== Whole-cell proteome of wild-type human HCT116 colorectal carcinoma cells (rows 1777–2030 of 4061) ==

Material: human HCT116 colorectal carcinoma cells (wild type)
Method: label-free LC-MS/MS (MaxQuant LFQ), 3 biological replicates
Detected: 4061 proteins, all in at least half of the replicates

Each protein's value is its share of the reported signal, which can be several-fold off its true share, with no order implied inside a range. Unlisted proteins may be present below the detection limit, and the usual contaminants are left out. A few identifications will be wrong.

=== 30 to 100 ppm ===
ACOT13, Acyl-coenzyme A thioesterase 13
ADSS2, Adenylosuccinate synthetase isozyme 2
AFG2A, ATPase family gene 2 protein homolog A
ANKHD1, Ankyrin repeat and KH domain-containing protein 1
ANXA7, Annexin A7
ARF5, ADP-ribosylation factor 5
ARF6, ADP-ribosylation factor 6
ARL3, ADP-ribosylation factor-like protein 3
ASF1B, Histone chaperone ASF1B
ATG7, Ubiquitin-like modifier-activating enzyme ATG7
ATL2, Atlastin-2
ATXN2L, Ataxin-2-like protein
BAG5, BAG family molecular chaperone regulator 5
BAG6, Large proline-rich protein BAG6
BCLAF1, Bcl-2-associated transcription factor 1
BID, BH3-interacting domain death agonist
BIN1, Myc box-dependent-interacting protein 1
BRAT1, Integrator complex assembly factor BRAT1
CCAR1, Cell division cycle and apoptosis regulator protein 1
CCDC12, Coiled-coil domain-containing protein 12
CCDC124, Coiled-coil domain-containing protein 124
CDC42SE2, CDC42 small effector protein 2
CDK9, Cyclin-dependent kinase 9
CETN2, Centrin-2
CHD2, Chromodomain-helicase-DNA-binding protein 2
CHMP5, Charged multivesicular body protein 5
CISD2, CDGSH iron-sulfur domain-containing protein 2
CKAP5, Cytoskeleton-associated protein 5
CLPTM1, Putative lipid scramblase CLPTM1
CNOT9, CCR4-NOT transcription complex subunit 9
COX15, Heme A synthase COX15
COX7C, Cytochrome c oxidase subunit 7C, mitochondrial
CPD, Carboxypeptidase D
CPSF3, Cleavage and polyadenylation specificity factor subunit 3
CPT1A, Carnitine O-palmitoyltransferase 1, liver isoform
CPT2, Carnitine O-palmitoyltransferase 2, mitochondrial
CRIP2, Cysteine-rich protein 2
CRK, Adapter molecule crk
CSTF1, Cleavage stimulation factor subunit 1
CTBP1, C-terminal-binding protein 1
CTH, Cystathionine gamma-lyase
DAD1, Dolichyl-diphosphooligosaccharide--protein glycosyltransferase subunit DAD1
DAG1, Dystroglycan 1
DBT, Lipoamide acyltransferase component of branched-chain alpha-keto acid dehydrogenase complex, mitochondrial
DCBLD2, Discoidin, CUB and LCCL domain-containing protein 2
DCPS, m7GpppX diphosphatase
DCTN1, Dynactin subunit 1
DDX23, Probable ATP-dependent RNA helicase DDX23
DDX41, Probable ATP-dependent RNA helicase DDX41
DDX46, Probable ATP-dependent RNA helicase DDX46
DDX49, Probable ATP-dependent RNA helicase DDX49
DDX56, Probable ATP-dependent RNA helicase DDX56
DGLUCY, D-glutamate cyclase, mitochondrial
DHRS7, Dehydrogenase/reductase SDR family member 7
DLG1, Disks large homolog 1
DOCK5, Dedicator of cytokinesis protein 5
DOHH, Deoxyhypusine hydroxylase
EDC3, Enhancer of mRNA-decapping protein 3
EHD2, EH domain-containing protein 2
EHD4, EH domain-containing protein 4
EHMT2, Histone-lysine N-methyltransferase EHMT2
EIF1B, Eukaryotic translation initiation factor 1b
EIF2A, Eukaryotic translation initiation factor 2A
EIF4EBP1, Eukaryotic translation initiation factor 4E-binding protein 1
EMC2, ER membrane protein complex subunit 2
ENDOD1, Endonuclease domain-containing 1 protein
ESF1, ESF1 homolog
ESYT2, Extended synaptotagmin-2
EXOSC4, Exosome complex component RRP41
EXOSC8, Exosome complex component RRP43
FAM120A, Constitutive coactivator of PPAR-gamma-like protein 1
FAM136A, Protein FAM136A
FDX1, Adrenodoxin, mitochondrial
FOXRED1, FAD-dependent oxidoreductase domain-containing protein 1
GALNT2, Polypeptide N-acetylgalactosaminyltransferase 2
GDA, Guanine deaminase
GDI1, Rab GDP dissociation inhibitor alpha
GFM2, Ribosome-releasing factor 2, mitochondrial
GLIPR2, Golgi-associated plant pathogenesis-related protein 1
GNAI1, Guanine nucleotide-binding protein G(i) subunit alpha-1
GNAI2, Guanine nucleotide-binding protein G(i) subunit alpha-2
GNAI3, Guanine nucleotide-binding protein G(i) subunit alpha-3
GNAQ, Guanine nucleotide-binding protein G(q) subunit alpha
GNL1, Guanine nucleotide-binding protein-like 1
GTF3C1, General transcription factor 3C polypeptide 1
HEXA, Beta-hexosaminidase subunit alpha
HEXIM1, Protein HEXIM1
HGH1, Protein HGH1 homolog
HLA-B, HLA class I histocompatibility antigen, B alpha chain
HMGA1, High mobility group protein HMG-I/HMG-Y
HMGB3, High mobility group protein B3
HMOX1, Heme oxygenase 1
HNRNPLL, Heterogeneous nuclear ribonucleoprotein L-like
HSDL2, Hydroxysteroid dehydrogenase-like protein 2
HYPK, Huntingtin-interacting protein K
IBA57, Iron-sulfur cluster assembly factor IBA57, mitochondrial
IK, Protein Red
IMP4, U3 small nucleolar ribonucleoprotein protein IMP4
IRF2BP1, Interferon regulatory factor 2-binding protein 1
IRF2BPL, Probable E3 ubiquitin-protein ligase IRF2BPL
IWS1, Protein IWS1 homolog
KDM1A, Lysine-specific histone demethylase 1A
KIF2A, Kinesin-like protein KIF2A
KRI1, Protein KRI1 homolog
LANCL1, Glutathione S-transferase LANCL1
LAS1L, Ribosomal biogenesis protein LAS1L
LLPH, Protein LLP homolog
LNPEP, Leucyl-cystinyl aminopeptidase
LPCAT1, Lysophosphatidylcholine acyltransferase 1
LSS, Lanosterol synthase
MAPK14, Mitogen-activated protein kinase 14
MAPK3, Mitogen-activated protein kinase 3
MED15, Mediator of RNA polymerase II transcription subunit 15
MEPCE, 7SK snRNA methylphosphate capping enzyme
METAP2, Methionine aminopeptidase 2
MFSD10, Major facilitator superfamily domain-containing protein 10
MIX23, Protein MIX23
MNAT1, CDK-activating kinase assembly factor MAT1
MOB4, MOB-like protein phocein
MRPL11, Large ribosomal subunit protein uL11m
MRPL15, Large ribosomal subunit protein uL15m
MRPL19, Large ribosomal subunit protein bL19m
MRPL39, Large ribosomal subunit protein mL39
MRPL49, Large ribosomal subunit protein mL49
MRPS16, Small ribosomal subunit protein bS16m
MRPS25, Small ribosomal subunit protein mS25
MRPS5, Small ribosomal subunit protein uS5m
MYH10, Myosin-10
MYH14, Myosin-14
NBAS, NBAS subunit of NRZ tethering complex
NDRG2, Protein NDRG2
NDUFA11, NADH dehydrogenase [ubiquinone] 1 alpha subcomplex subunit 11
NDUFAF2, NADH dehydrogenase [ubiquinone] 1 alpha subcomplex assembly factor 2
NDUFS5, NADH dehydrogenase [ubiquinone] iron-sulfur protein 5
NECTIN2, Nectin-2
NENF, Neudesin
NFIC, Nuclear factor 1 C-type
NFS1, Cysteine desulfurase
NLN, Neurolysin, mitochondrial
NOL9, Polynucleotide 5'-hydroxyl-kinase NOL9
NOP14, Nucleolar protein 14
NOP53, Ribosome biogenesis protein NOP53
NUP35, Nucleoporin NUP35
NUP85, Nuclear pore complex protein Nup85
OCLN, Occludin
OTUD6B, Deubiquitinase OTUD6B
P4HA1, Prolyl 4-hydroxylase subunit alpha-1
P4HA2, Prolyl 4-hydroxylase subunit alpha-2
PAIP1, Polyadenylate-binding protein-interacting protein 1
PAM16, Mitochondrial import inner membrane translocase subunit TIM16
PDCD10, Programmed cell death protein 10
PDLIM5, PDZ and LIM domain protein 5
PFDN2, Prefoldin subunit 2
PIR, Pirin
PITPNA, Phosphatidylinositol transfer protein alpha isoform
PKP3, Plakophilin-3
PLOD1, Procollagen-lysine,2-oxoglutarate 5-dioxygenase 1
PLRG1, Pleiotropic regulator 1
POFUT1, GDP-fucose protein O-fucosyltransferase 1
POLD1, DNA polymerase delta catalytic subunit
POLR1B, DNA-directed RNA polymerase I subunit RPA2
PPID, Peptidyl-prolyl cis-trans isomerase D
PPIE, Peptidyl-prolyl cis-trans isomerase E
PPP1R8, Nuclear inhibitor of protein phosphatase 1
PPP2R5D, Serine/threonine-protein phosphatase 2A 56 kDa regulatory subunit delta isoform
PPP5C, Serine/threonine-protein phosphatase 5
PRCP, Lysosomal Pro-X carboxypeptidase
PRKAR2A, cAMP-dependent protein kinase type II-alpha regulatory subunit
PRP4K, Serine/threonine-protein kinase PRP4 homolog
PRPF6, Pre-mRNA-processing factor 6
PRPSAP1, Phosphoribosyl pyrophosphate synthase-associated protein 1
PRRC1, Protein PRRC1
PRRC2A, Protein PRRC2A
PSMA3, Proteasome subunit alpha type-3
PSME4, Proteasome activator complex subunit 4
PTPN11, Tyrosine-protein phosphatase non-receptor type 11
PTPN23, Tyrosine-protein phosphatase non-receptor type 23
PYURF, Protein preY, mitochondrial
QRICH1, Transcriptional regulator QRICH1
RAB18, Ras-related protein Rab-18
RAB21, Ras-related protein Rab-21
RAB2A, Ras-related protein Rab-2A
RAB5A, Ras-related protein Rab-5A
RAB6A, Ras-related protein Rab-6A
RAC1, Ras-related C3 botulinum toxin substrate 1
RAD21, Double-strand-break repair protein rad21 homolog
RAD50, DNA repair protein RAD50
RALA, Ras-related protein Ral-A
RAP1GDS1, Rap1 GTPase-GDP dissociation stimulator 1
RB1, Retinoblastoma-associated protein
RBFA, Putative ribosome-binding factor A, mitochondrial
RBM15, RNA-binding protein 15
RBM28, RNA-binding protein 28
RBM34, RNA-binding protein 34
RCL1, RNA 3'-terminal phosphate cyclase-like protein
REXO2, Oligoribonuclease, mitochondrial
RFC5, Replication factor C subunit 5
RNMT, mRNA cap guanine-N(7) methyltransferase
RNPEP, Aminopeptidase B
RPF1, Ribosome production factor 1
RPL31, Large ribosomal subunit protein eL31
RRAS, Ras-related protein R-Ras
S100A14, Protein S100-A14
SCAF4, SR-related and CTD-associated factor 4
SCAMP3, Secretory carrier-associated membrane protein 3
SCO1, Protein SCO1 homolog, mitochondrial
SCOC, Short coiled-coil protein
SDR39U1, Epimerase family protein SDR39U1
SEC23A, Protein transport protein Sec23A
SEC24B, Protein transport protein Sec24B
SEC31A, Protein transport protein Sec31A
SERPINB9, Serpin B9
SLC16A3, Monocarboxylate transporter 4
SLC25A12, Electrogenic aspartate/glutamate antiporter SLC25A12, mitochondrial
SLC30A1, Proton-coupled zinc antiporter SLC30A1
SLC35F2, Solute carrier family 35 member F2
SLC7A1, High affinity cationic amino acid transporter 1
SMAD4, Mothers against decapentaplegic homolog 4
SMARCE1, SWI/SNF-related matrix-associated actin-dependent regulator of chromatin subfamily E member 1
SP3, Transcription factor Sp3
SPTLC1, Serine palmitoyltransferase 1
SRGAP1, SLIT-ROBO Rho GTPase-activating protein 1
STAM, Signal transducing adapter molecule 1
STAU1, Double-stranded RNA-binding protein Staufen homolog 1
SUGP1, SURP and G-patch domain-containing protein 1
SULT1A1/SULT1A2, Sulfotransferase 1A1
SUMF2, Inactive C-alpha-formylglycine-generating enzyme 2
SUPT5H, Transcription elongation factor SPT5
TBCB, Tubulin-folding cofactor B
TBL1XR1, F-box-like/WD repeat-containing protein TBL1XR1
TECR, Very-long-chain enoyl-CoA reductase
TIPRL, TIP41-like protein
TM9SF3, Transmembrane 9 superfamily member 3
TMA16, Translation machinery-associated protein 16
TOR1AIP1, Torsin-1A-interacting protein 1
TRIP12, E3 ubiquitin-protein ligase TRIP12
TRMT5, tRNA (guanine(37)-N(1))-methyltransferase
TXN2, Thioredoxin, mitochondrial
UBE2V1/UBE2V2, Ubiquitin-conjugating enzyme E2 variant 1
UQCR10, Cytochrome b-c1 complex subunit 9
URB1, Nucleolar pre-ribosomal-associated protein 1
USP11, Ubiquitin carboxyl-terminal hydrolase 11
UTRN, Utrophin
VAMP2, Vesicle-associated membrane protein 2
VPS28, Vacuolar protein sorting-associated protein 28 homolog
VRK1, Serine/threonine-protein kinase VRK1
WDR18, WD repeat-containing protein 18
WDR74, WD repeat-containing protein 74
YES1, Tyrosine-protein kinase Yes
ZC3HAV1, Zinc finger CCCH-type antiviral protein 1
ZCCHC8, Zinc finger CCHC domain-containing protein 8
ZNF622, Cytoplasmic 60S subunit biogenesis factor ZNF622
ZW10, Centromere/kinetochore protein zw10 homolog
ZYX, Zyxin